== UGT1A6, glucuronosyltransferase in Bos taurus ==

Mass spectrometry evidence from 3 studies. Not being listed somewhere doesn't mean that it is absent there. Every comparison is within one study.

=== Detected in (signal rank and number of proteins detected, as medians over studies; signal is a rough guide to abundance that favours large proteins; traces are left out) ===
rumen epithelium  no. 1100 of 3000 (1 study)
kidney  no. 2900 of 5200 (1 study)

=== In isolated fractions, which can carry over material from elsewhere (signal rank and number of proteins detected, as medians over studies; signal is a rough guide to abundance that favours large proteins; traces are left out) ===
liver, membranes  no. 66 of 1000 (1 study)